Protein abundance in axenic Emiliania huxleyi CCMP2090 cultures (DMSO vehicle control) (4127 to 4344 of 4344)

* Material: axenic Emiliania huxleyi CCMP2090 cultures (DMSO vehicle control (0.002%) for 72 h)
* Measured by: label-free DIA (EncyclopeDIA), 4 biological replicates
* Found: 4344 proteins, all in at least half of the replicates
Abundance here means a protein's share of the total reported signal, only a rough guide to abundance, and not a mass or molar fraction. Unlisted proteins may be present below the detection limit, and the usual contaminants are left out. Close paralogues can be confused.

EMIHUDRAFT_204441 (Short-chain dehydrogenase/reductase) [R1EPJ9]: 0.41 ppm; EMIHUDRAFT_466956 (Homeobox domain-containing protein) [R1FFF1]: 0.4 ppm, detected in 3 of 4; EMIHUDRAFT_201154 (DNA polymerase) [R1FMP6]: 0.4 ppm, detected in 3 of 4; EMIHUDRAFT_448004 (Ubiquitin-like domain-containing protein) [R1EBK5]: 0.4 ppm, detected in 3 of 4; EMIHUDRAFT_105226 (Uncharacterized protein) [R1D7T6]: 0.4 ppm; EMIHUDRAFT_436316 (ceramide glucosyltransferase) [R1C6J7]: 0.4 ppm, detected in 3 of 4; EMIHUDRAFT_464065 (CASTOR ACT domain-containing protein) [R1ECX9]: 0.4 ppm; EMIHUDRAFT_450163 (Aspartyl/asparaginy/proline hydroxylase domain-containing protein) [R1F1S5]: 0.4 ppm, detected in 3 of 4; EMIHUDRAFT_460747 (NADP-dependent oxidoreductase domain-containing protein) [R1CTJ6]: 0.4 ppm, detected in 3 of 4; EMIHUDRAFT_465828 (Fumarate reductase) [R1CWN5]: 0.39 ppm, detected in 3 of 4; IST1 (Increased sodium tolerance 1) [R1FKX0]: 0.39 ppm, detected in 3 of 4; EMIHUDRAFT_67355 (DNA-directed RNA polymerase subunit beta) [R1DAM8]: 0.38 ppm; EMIHUDRAFT_463001 (Uncharacterized protein) [R1F216]: 0.38 ppm; EMIHUDRAFT_101254 (Uncharacterized protein) [R1CN86]: 0.38 ppm; EMIHUDRAFT_441670 (Photosynthesis system II assembly factor Ycf48/Hcf136-like domain-containing protein) [R1FID7]: 0.38 ppm; EMIHUDRAFT_116435 (Uncharacterized protein) [R1EKH1]: 0.38 ppm, detected in 3 of 4; EMIHUDRAFT_204315 (DUF676 domain-containing protein) [R1D0C6]: 0.38 ppm, detected in 3 of 4; EMIHUDRAFT_247896 (Protein-serine/threonine kinase) [R1DS28]: 0.38 ppm, detected in 2 of 4; EMIHUDRAFT_216366 (Uncharacterized protein) [R1DG38]: 0.37 ppm; EMIHUDRAFT_217694 (Homeobox domain-containing protein) [R1D0J1]: 0.37 ppm, detected in 2 of 4; EMIHUDRAFT_61380 (Aluminum resistance family protein) [R1CKM0]: 0.37 ppm, detected in 3 of 4; EMIHUDRAFT_466079 (Smr domain-containing protein) [R1B6C4]: 0.37 ppm, detected in 3 of 4; EMIHUDRAFT_213033 (Saccharopine dehydrogenase NADP binding domain-containing protein) [R1DPQ6]: 0.37 ppm, detected in 3 of 4; EMIHUDRAFT_458521 (Uncharacterized protein) [R1E1M1]: 0.36 ppm, detected in 2 of 4; EMIHUDRAFT_357586 (PsbP C-terminal domain-containing protein) [R1EFL6]: 0.36 ppm, detected in 3 of 4; EMIHUDRAFT_432077 (Uncharacterized protein) [R1CJX9]: 0.36 ppm, detected in 2 of 4; EMIHUDRAFT_117239 (PDZ domain-containing protein) [R1CF13]: 0.36 ppm; EMIHUDRAFT_468207 (Bifunctional lysine-specific demethylase and histidyl-hydroxylase) [R1F7P7]: 0.35 ppm, detected in 3 of 4; EMIHUDRAFT_201360 (Uncharacterized protein) [R1F8N6]: 0.35 ppm, detected in 3 of 4.
EMIHUDRAFT_211180 (Serine hydrolase domain-containing protein) [R1BZE3]: 0.34 ppm, detected in 2 of 4; EMIHUDRAFT_432306 (Ubiquitin-like domain-containing protein) [R1EB85]: 0.34 ppm, detected in 3 of 4; EMIHUDRAFT_99666 (Uncharacterized protein) [R1ERG9]: 0.34 ppm, detected in 3 of 4; EMIHUDRAFT_206892 (PPM-type phosphatase domain-containing protein) [R1ESR5]: 0.34 ppm, detected in 3 of 4; EMIHUDRAFT_208925 (Uncharacterized protein) [R1CCI2]: 0.34 ppm, detected in 3 of 4; EMIHUDRAFT_97181 (RRM domain-containing protein) [R1B7S2]: 0.33 ppm, detected in 3 of 4; EMIHUDRAFT_465579 (phosphoglycerate mutase (2,3-diphosphoglycerate-dependent)) [R1BF44]: 0.33 ppm; EMIHUDRAFT_362356 (Uncharacterized protein) [R1DNT3]: 0.33 ppm, detected in 3 of 4; EMIHUDRAFT_228819 (DUF2087 domain-containing protein) [R1DF88]: 0.33 ppm, detected in 3 of 4; EMIHUDRAFT_103373 (Uncharacterized protein) [R1E397]: 0.33 ppm; EMIHUDRAFT_50949 (Antiviral helicase) [R1BHF4]: 0.33 ppm, detected in 2 of 4; EMIHUDRAFT_434963 (PH domain-containing protein) [R1CVT5]: 0.33 ppm; EMIHUDRAFT_467332 (Phosphoglycerate mutase) [R1DK18]: 0.33 ppm, detected in 3 of 4; EMIHUDRAFT_61543 (FAD/NAD(P)-binding domain-containing protein) [R1EC48]: 0.33 ppm; EMIHUDRAFT_213070 (Uncharacterized protein) [R1DVS9]: 0.32 ppm; EMIHUDRAFT_467070 (Zinc finger PHD-type domain-containing protein) [R1DNS7]: 0.32 ppm; EMIHUDRAFT_419354 (Ketoreductase domain-containing protein) [R1C7I1]: 0.32 ppm, detected in 3 of 4; EMIHUDRAFT_68288 (Flavodoxin-like domain-containing protein) [R1BEL8]: 0.32 ppm, detected in 2 of 4; EHUX00137_LOCUS34554 (E2 ubiquitin-conjugating enzyme) [R1E747]: 0.32 ppm, detected in 3 of 4; EMIHUDRAFT_470562 (Molybdopterin synthase catalytic subunit) [R1BYF7]: 0.31 ppm, detected in 3 of 4; EMIHUDRAFT_63449 (Thioredoxin reductase) [R1DCD3]: 0.31 ppm, detected in 3 of 4; EMIHUDRAFT_354750 (Uncharacterized protein) [R1CHK3]: 0.31 ppm; EMIHUDRAFT_466328 (Uncharacterized protein) [R1B313]: 0.3 ppm; EMIHUDRAFT_116528 (EF-hand domain-containing protein) [R1CL17]: 0.3 ppm, detected in 3 of 4; EMIHUDRAFT_214080 (Uncharacterized protein) [R1DB52]: 0.3 ppm; EMIHUDRAFT_66448 (Calponin-homology (CH) domain-containing protein) [R1C9R5]: 0.3 ppm, detected in 3 of 4; EMIHUDRAFT_465816 (peptidylprolyl isomerase) [R1D769]: 0.29 ppm, detected in 3 of 4; EMIHUDRAFT_99957 (Uncharacterized protein) [R1F5G5]: 0.29 ppm; EMIHUDRAFT_447495 (HTH La-type RNA-binding domain-containing protein) [R1FRX7]: 0.29 ppm, detected in 3 of 4.
EMIHUDRAFT_106166 (Thioredoxin domain-containing protein) [R1BFM2]: 0.29 ppm, detected in 2 of 4; EMIHUDRAFT_219420 (Uncharacterized protein) [R1B8W5]: 0.29 ppm, detected in 3 of 4; EMIHUDRAFT_260663 (Uncharacterized protein) [R1DUA4]: 0.29 ppm, detected in 3 of 4; Sar1b (Sar1 GTPase) [R1EQC4]: 0.28 ppm; EMIHUDRAFT_101352 (DNA-directed RNA polymerase subunit) [R1EMT4]: 0.28 ppm, detected in 2 of 4; EMIHUDRAFT_115240 (CS domain-containing protein) [R1CTX1]: 0.28 ppm, detected in 3 of 4; EMIHUDRAFT_362453 (Gluconate 5-dehydrogenase) [R1FLQ4]: 0.28 ppm, detected in 3 of 4; EMIHUDRAFT_362575 (Putative phosphoglucomutase 3) [R1FL19]: 0.28 ppm, detected in 3 of 4; EMIHUDRAFT_120984 (Uncharacterized protein) [R1BEB4]: 0.28 ppm, detected in 3 of 4; EMIHUDRAFT_448270 (Uncharacterized protein) [R1BXH3]: 0.27 ppm; EMIHUDRAFT_213905 (PH domain-containing protein) [R1BPY8]: 0.27 ppm; EMIHUDRAFT_103357 (Uncharacterized protein) [R1DXD7]: 0.27 ppm, detected in 3 of 4; EMIHUDRAFT_452884 (Methyltransferase type 11 domain-containing protein) [R1BHI1]: 0.27 ppm, detected in 2 of 4; EMIHUDRAFT_46396 (Uncharacterized protein) [R1E078]: 0.27 ppm, detected in 2 of 4; EMIHUDRAFT_200201 (EF-hand domain-containing protein) [R1DWW6]: 0.27 ppm, detected in 3 of 4; EMIHUDRAFT_431737 (Helicase) [R1E1Z5]: 0.27 ppm, detected in 2 of 4; EMIHUDRAFT_230137 (Uncharacterized protein) [R1DC33]: 0.26 ppm, detected in 2 of 4; EMIHUDRAFT_446726 (Uncharacterized protein) [R1G5I1]: 0.26 ppm, detected in 2 of 4; EMIHUDRAFT_118966 (Uncharacterized protein) [R1E6M9]: 0.26 ppm; EMIHUDRAFT_458787 (Uncharacterized protein) [R1C968]: 0.26 ppm, detected in 3 of 4; EMIHUDRAFT_432925 (RING-CH-type domain-containing protein) [R1D4X9]: 0.26 ppm, detected in 3 of 4; EMIHUDRAFT_351845 (Uncharacterized protein) [R1FCN5]: 0.25 ppm, detected in 3 of 4; EMIHUDRAFT_197070 (RAP domain-containing protein) [R1E0X5]: 0.25 ppm, detected in 3 of 4; EMIHUDRAFT_238909 (Nucleoside diphosphate kinase-like domain-containing protein) [R1EMH4]: 0.25 ppm, detected in 3 of 4; EMIHUDRAFT_95998 (Alpha-type protein kinase domain-containing protein) [R1EBE1]: 0.25 ppm, detected in 3 of 4; A0A0D3J0Y5 (Uncharacterized protein): 0.25 ppm; EMIHUDRAFT_459368 (Fibronectin type-III domain-containing protein) [R1BY80]: 0.25 ppm; EMIHUDRAFT_208346 (CobW/HypB/UreG nucleotide-binding domain-containing protein) [R1CDK5]: 0.25 ppm, detected in 3 of 4; EMIHUDRAFT_441586 (Uncharacterized protein) [R1FJN8]: 0.24 ppm, detected in 3 of 4.
EMIHUDRAFT_225089 (CAP-Gly domain-containing protein) [R1DQK1]: 0.24 ppm, detected in 3 of 4; EMIHUDRAFT_73048 (DNA primase) [R1D017]: 0.24 ppm, detected in 2 of 4; EMIHUDRAFT_99183 (Uncharacterized protein) [R1F9X6]: 0.24 ppm, detected in 3 of 4; EMIHUDRAFT_242148 (Uncharacterized protein) [R1CC76]: 0.24 ppm, detected in 2 of 4; EMIHUDRAFT_52778 (CobW C-terminal domain-containing protein) [R1DK48]: 0.24 ppm, detected in 3 of 4; EMIHUDRAFT_371788 (Uncharacterized protein) [R1DMJ8]: 0.24 ppm, detected in 3 of 4; EMIHUDRAFT_458813 (Hexosyltransferase) [R1C9X4]: 0.24 ppm, detected in 2 of 4; EMIHUDRAFT_455158 (ShKT domain-containing protein) [R1DKZ9]: 0.23 ppm, detected in 2 of 4; EMIHUDRAFT_106985 (PI3K/PI4K catalytic domain-containing protein) [R1D5G9]: 0.23 ppm, detected in 3 of 4; EMIHUDRAFT_213567 (Phosphoglycerate mutase) [R1DND2]: 0.23 ppm, detected in 3 of 4; EMIHUDRAFT_450034 (Uncharacterized protein) [R1F5S8]: 0.22 ppm, detected in 3 of 4; EMIHUDRAFT_216118 (Ubiquitin-like domain-containing protein) [R1BKL7]: 0.22 ppm, detected in 3 of 4; EMIHUDRAFT_458438 (NAD(P)(+)--arginine ADP-ribosyltransferase) [R1EJX1]: 0.22 ppm, detected in 3 of 4; EMIHUDRAFT_437252 (Mitochondrial solute carrier protein) [R1D234]: 0.22 ppm, detected in 3 of 4; EMIHUDRAFT_438409 (Poly A polymerase head domain-containing protein) [R1DBF2]: 0.22 ppm, detected in 3 of 4; EMIHUDRAFT_432725 (Uncharacterized protein) [R1DVW6]: 0.22 ppm, detected in 2 of 4; EMIHUDRAFT_448127 (Uncharacterized protein) [R1BXR5]: 0.22 ppm, detected in 3 of 4; EMIHUDRAFT_457680 (Uncharacterized protein) [R1EPC5]: 0.22 ppm, detected in 3 of 4; EMIHUDRAFT_207319 (Exonuclease domain-containing protein) [R1CH97]: 0.22 ppm, detected in 3 of 4; EMIHUDRAFT_448163 (Uncharacterized protein) [R1E115]: 0.22 ppm, detected in 3 of 4; EMIHUDRAFT_225498 (Mitochondrial GTPase 1) [R1DP60]: 0.21 ppm; EMIHUDRAFT_451977 (Peroxisome assembly protein 22) [R1BUZ7]: 0.21 ppm; EMIHUDRAFT_199987 (Apple domain-containing protein) [R1G142]: 0.21 ppm; EMIHUDRAFT_244715 (Nudix hydrolase domain-containing protein) [R1DQF5]: 0.21 ppm, detected in 3 of 4; EMIHUDRAFT_209137 (Uncharacterized protein) [R1CB42]: 0.21 ppm, detected in 3 of 4; EMIHUDRAFT_52016 (IBB domain-containing protein) [R1FID3]: 0.2 ppm; EMIHUDRAFT_422045 (26S proteasome regulatory subunit RPN2 C-terminal domain-containing protein) [R1DS27]: 0.2 ppm, detected in 2 of 4; EMIHUDRAFT_419321 (Histone deacetylase) [R1DX48]: 0.2 ppm, detected in 2 of 4; POLA2 (DNA polymerase alpha subunit B) [R1CZJ5]: 0.2 ppm, detected in 3 of 4.
EMIHUDRAFT_465281 (Helicase ATP-binding domain-containing protein) [R1BL30]: 0.2 ppm, detected in 2 of 4; EMIHUDRAFT_234804 (Magnesium-dependent phosphatase-1) [R1F0D5]: 0.2 ppm, detected in 2 of 4; EMIHUDRAFT_364024 (Peptidase A2 domain-containing protein) [R1FD90]: 0.2 ppm; EMIHUDRAFT_219480 (FHA domain-containing protein) [R1CUY3]: 0.2 ppm; EMIHUDRAFT_419646 (leucine--tRNA ligase) [R1BW81]: 0.2 ppm; EMIHUDRAFT_452734 (Spo0B-associated GTPase) [R1BL55]: 0.2 ppm; VPS11 (Vacuolar protein sorting 11) [R1D0F0]: 0.19 ppm, detected in 3 of 4; EMIHUDRAFT_447405 (Sulfatase N-terminal domain-containing protein) [R1E1Y5]: 0.19 ppm, detected in 3 of 4; EMIHUDRAFT_245388 (Uncharacterized protein) [R1C1V0]: 0.19 ppm, detected in 3 of 4; EMIHUDRAFT_433049 (Uncharacterized protein) [R1CY12]: 0.19 ppm, detected in 2 of 4; EMIHUDRAFT_448626 (Uncharacterized protein) [R1D950]: 0.19 ppm, detected in 3 of 4; EMIHUDRAFT_248144 (Tyrosine specific protein phosphatases domain-containing protein) [R1D962]: 0.19 ppm, detected in 3 of 4; EMIHUDRAFT_216165 (SET domain-containing protein) [R1BJK4]: 0.19 ppm, detected in 2 of 4; EMIHUDRAFT_117294 (NADH dehydrogenase [ubiquinone] 1 alpha subcomplex assembly factor 3) [R1EE07]: 0.17 ppm, detected in 3 of 4; EMIHUDRAFT_459782 (Uncharacterized protein) [R1DRC5]: 0.17 ppm, detected in 3 of 4; EMIHUDRAFT_456181 (RNA helicase) [R1D8T4]: 0.17 ppm, detected in 3 of 4; EMIHUDRAFT_438907 (OTU domain-containing protein) [R1CU01]: 0.17 ppm, detected in 3 of 4; EMIHUDRAFT_429138 (Inositol hexakisphosphate and diphosphoinositol-pentakisphosphate kinase) [R1DPV9]: 0.17 ppm, detected in 3 of 4; GDA2 (Glutathione dehydrogenase) [R1DYN4]: 0.17 ppm, detected in 2 of 4; EMIHUDRAFT_631924 (SEC7 domain-containing protein) [R1CM07]: 0.17 ppm, detected in 3 of 4; EMIHUDRAFT_438923 (heme oxygenase (biliverdin-producing)) [R1D4J1]: 0.16 ppm, detected in 2 of 4; EMIHUDRAFT_438821 (Amino acid permease/ SLC12A domain-containing protein) [R1DAQ6]: 0.16 ppm, detected in 3 of 4; EMIHUDRAFT_438025 (Uncharacterized protein) [R1BIV9]: 0.15 ppm, detected in 3 of 4; EMIHUDRAFT_249883 (UBA domain-containing protein) [R1BB13]: 0.15 ppm, detected in 3 of 4; STXPM-1 (Syntaxin PM) [R1DRC2]: 0.15 ppm, detected in 3 of 4; EMIHUDRAFT_248595 (Sulfotransferase domain-containing protein) [R1DMK5]: 0.15 ppm, detected in 3 of 4; EMIHUDRAFT_101496 (C2H2-type domain-containing protein) [R1EL93]: 0.15 ppm, detected in 2 of 4; EMIHUDRAFT_433987 (SP-RING-type domain-containing protein) [R1DHA7]: 0.15 ppm, detected in 3 of 4; EMIHUDRAFT_216155 (Uncharacterized protein) [R1BKN1]: 0.14 ppm, detected in 2 of 4.
EMIHUDRAFT_469176 (Uncharacterized protein) [R1CR16]: 0.14 ppm, detected in 2 of 4; EMIHUDRAFT_438260 (Thiaminase-2/PQQC domain-containing protein) [R1BGY5]: 0.14 ppm, detected in 3 of 4; EMIHUDRAFT_464871 (HMA domain-containing protein) [R1DD50]: 0.14 ppm, detected in 2 of 4; EMIHUDRAFT_461229 (Dynamin-type G domain-containing protein) [R1E8U0]: 0.14 ppm, detected in 2 of 4; EMIHUDRAFT_120440 (Uncharacterized protein) [R1D964]: 0.14 ppm, detected in 3 of 4; EMIHUDRAFT_73784 (Uncharacterized protein) [R1CTG8]: 0.14 ppm, detected in 2 of 4; EMIHUDRAFT_238225 (1-alkyl-2-acetylglycerophosphocholine esterase) [R1CQ86]: 0.14 ppm, detected in 2 of 4; EMIHUDRAFT_448708 (Uncharacterized protein) [R1FZG8]: 0.13 ppm, detected in 2 of 4; EMIHUDRAFT_446001 (Sulfotransferase domain-containing protein) [R1BR92]: 0.13 ppm, detected in 2 of 4; EMIHUDRAFT_227596 (RING-type domain-containing protein) [R1FPE1]: 0.13 ppm, detected in 2 of 4; EMIHUDRAFT_439738 (Pantoate--beta-alanine ligase) [R1DYD1]: 0.13 ppm, detected in 3 of 4; EMIHUDRAFT_440157 (Uncharacterized protein) [R1FXP0]: 0.13 ppm, detected in 2 of 4; EMIHUDRAFT_210405 (WW domain-containing protein) [R1E7E1]: 0.13 ppm, detected in 3 of 4; EMIHUDRAFT_64377 (Putative DNA ligase) [R1CVZ1]: 0.12 ppm, detected in 2 of 4; EMIHUDRAFT_420913 (Serine/threonine protein phosphatase 2A regulatory subunit) [R1FPR9]: 0.12 ppm, detected in 3 of 4; EMIHUDRAFT_453259 (Uncharacterized protein) [R1BD30]: 0.12 ppm, detected in 3 of 4; EMIHUDRAFT_438825 (Uncharacterized protein) [R1D4V0]: 0.12 ppm, detected in 3 of 4; EMIHUDRAFT_58387 (Uncharacterized protein) [R1F5B0]: 0.12 ppm, detected in 2 of 4; EMIHUDRAFT_118837 (Uncharacterized protein) [R1C6K0]: 0.12 ppm, detected in 3 of 4; EMIHUDRAFT_460163 (Uncharacterized protein) [R1CUA0]: 0.12 ppm, detected in 2 of 4; EMIHUDRAFT_102278 (Thiamine-phosphate pyrophosphorylase) [R1C913]: 0.12 ppm, detected in 2 of 4; EMIHUDRAFT_246668 (DAGKc domain-containing protein) [R1BU73]: 0.12 ppm, detected in 2 of 4; EMIHUDRAFT_428642 (tRNA-dihydrouridine(47) synthase [NAD(P)(+)]) [R1CP63]: 0.11 ppm, detected in 2 of 4; EMIHUDRAFT_454819 (PDZ domain-containing protein) [R1DPZ1]: 0.11 ppm, detected in 2 of 4; EMIHUDRAFT_254633 (NAD(P)-binding domain-containing protein) [R1EFB3]: 0.11 ppm, detected in 2 of 4; EMIHUDRAFT_234576 (Nitroreductase domain-containing protein) [R1EQ42]: 0.11 ppm, detected in 2 of 4; EMIHUDRAFT_66865 (Uncharacterized protein) [R1D3H3]: 0.1 ppm, detected in 2 of 4; EMIHUDRAFT_227496 (phosphoinositide 5-phosphatase) [R1F9N2]: 0.1 ppm, detected in 2 of 4; EMIHUDRAFT_436712 (Uncharacterized protein) [R1DM59]: 0.1 ppm, detected in 2 of 4.
EMIHUDRAFT_64224 (tRNA-guanine(15) transglycosylase-like domain-containing protein) [R1F061]: 0.098 ppm, detected in 2 of 4; EMIHUDRAFT_449071 (Uncharacterized protein) [R1FCG8]: 0.093 ppm, detected in 2 of 4; EMIHUDRAFT_427170 (RRM domain-containing protein) [R1ET62]: 0.093 ppm, detected in 2 of 4; EMIHUDRAFT_207406 (ubiquitinyl hydrolase 1) [R1CHE3]: 0.091 ppm, detected in 2 of 4; EMIHUDRAFT_443915 (Uncharacterized protein) [R1EBY5]: 0.089 ppm, detected in 2 of 4; EMIHUDRAFT_454329 (ENTH domain-containing protein) [R1FWS7]: 0.087 ppm, detected in 2 of 4; EMIHUDRAFT_444777 (J domain-containing protein) [R1CCL2]: 0.087 ppm, detected in 2 of 4; EMIHUDRAFT_460518 (DNA2/NAM7 helicase helicase domain-containing protein) [R1DQ84]: 0.087 ppm, detected in 2 of 4; EMIHUDRAFT_234247 (L-serine ammonia-lyase) [R1D148]: 0.086 ppm, detected in 2 of 4; EMIHUDRAFT_457010 (UVR domain-containing protein) [R1F4K8]: 0.086 ppm, detected in 2 of 4; EMIHUDRAFT_353397 (Uncharacterized protein) [R1CZ45]: 0.086 ppm, detected in 2 of 4; EMIHUDRAFT_236787 (ADP ribosyltransferase domain-containing protein) [R1EZJ2]: 0.086 ppm, detected in 2 of 4; EMIHUDRAFT_431809 (Uncharacterized protein) [R1G186]: 0.084 ppm, detected in 2 of 4; EMIHUDRAFT_97308 (FCP1 homology domain-containing protein) [R1D9B8]: 0.084 ppm, detected in 2 of 4; EMIHUDRAFT_48920 (CCHC-type domain-containing protein) [R1D162]: 0.081 ppm, detected in 2 of 4; EMIHUDRAFT_250381 (Uncharacterized protein) [R1B5N9]: 0.08 ppm, detected in 2 of 4; ABCF3 (ATP-binding cassette sub-family F member 3) [R1F1Z2]: 0.08 ppm, detected in 2 of 4; EMIHUDRAFT_468406 (Uncharacterized protein) [R1EV16]: 0.078 ppm, detected in 2 of 4; EMIHUDRAFT_422129 (RING-type E3 ubiquitin transferase) [R1BQI8]: 0.077 ppm, detected in 2 of 4; EMIHUDRAFT_234836 (Uncharacterized protein) [R1F0F4]: 0.074 ppm, detected in 2 of 4; EMIHUDRAFT_66963 (NADH-cytochrome b5 reductase) [R1BRR3]: 0.073 ppm, detected in 2 of 4; EMIHUDRAFT_196023 (Uncharacterized protein) [R1E4Q8]: 0.071 ppm, detected in 2 of 4; EMIHUDRAFT_62920 (Sulfide quinone reductase-like protein) [R1FMH2]: 0.069 ppm, detected in 2 of 4; EMIHUDRAFT_443701 (Uncharacterized protein) [R1CRK2]: 0.069 ppm, detected in 2 of 4; EMIHUDRAFT_463917 (Uncharacterized protein) [R1EC95]: 0.065 ppm, detected in 3 of 4; EMIHUDRAFT_442061 (Uncharacterized protein) [R1FEZ0]: 0.064 ppm, detected in 2 of 4; EMIHUDRAFT_105677 (Uncharacterized protein) [R1DEP0]: 0.061 ppm, detected in 2 of 4; EMIHUDRAFT_198328 (Mannosyl-oligosaccharide glucosidase) [R1DE86]: 0.061 ppm, detected in 2 of 4; EMIHUDRAFT_224479 (Uncharacterized protein) [R1DTJ9]: 0.058 ppm, detected in 2 of 4.
EMIHUDRAFT_362690 (UBX domain-containing protein) [R1FKA6]: 0.058 ppm, detected in 2 of 4; EMIHUDRAFT_437110 (Uncharacterized protein) [R1DS23]: 0.057 ppm, detected in 2 of 4; EMIHUDRAFT_61124 (1-(5-phosphoribosyl)-5-[(5-phosphoribosylamino)methylideneamino]imidazole-4-carboxamideisomerase) [R1E3G4]: 0.057 ppm, detected in 2 of 4; EMIHUDRAFT_200154 (Uncharacterized protein) [R1G1C3]: 0.057 ppm, detected in 2 of 4; EMIHUDRAFT_111496 (YqaJ viral recombinase domain-containing protein) [R1DES0]: 0.056 ppm, detected in 2 of 4; EMIHUDRAFT_215476 (IMS import disulfide relay-system CHCH-CHCH-like Cx9C domain-containing protein) [R1BM12]: 0.051 ppm, detected in 2 of 4; EMIHUDRAFT_237370 (Nucleotide-diphospho-sugar transferase domain-containing protein) [R1ESM9]: 0.05 ppm, detected in 2 of 4; EMIHUDRAFT_457496 (Nucleotide-diphospho-sugar transferase domain-containing protein) [R1EG30]: 0.05 ppm, detected in 2 of 4; EMIHUDRAFT_111349 (peptidylprolyl isomerase) [R1DF61]: 0.05 ppm, detected in 2 of 4; EMIHUDRAFT_120167 (FAD dependent oxidoreductase domain-containing protein) [R1BRB3]: 0.046 ppm, detected in 2 of 4; EMIHUDRAFT_441860 (SGF29 C-terminal domain-containing protein) [R1ET98]: 0.046 ppm, detected in 2 of 4; EMIHUDRAFT_464651 (Uncharacterized protein) [R1DH74]: 0.044 ppm, detected in 2 of 4; EMIHUDRAFT_114227 (ShKT domain-containing protein) [R1CYY7]: 0.043 ppm, detected in 2 of 4; EMIHUDRAFT_439369 (Methyltransferase type 11 domain-containing protein) [R1B319]: 0.043 ppm, detected in 2 of 4; EMIHUDRAFT_432923 (Association with the SNF1 complex (ASC) domain-containing protein) [R1BJF8]: 0.036 ppm, detected in 2 of 4.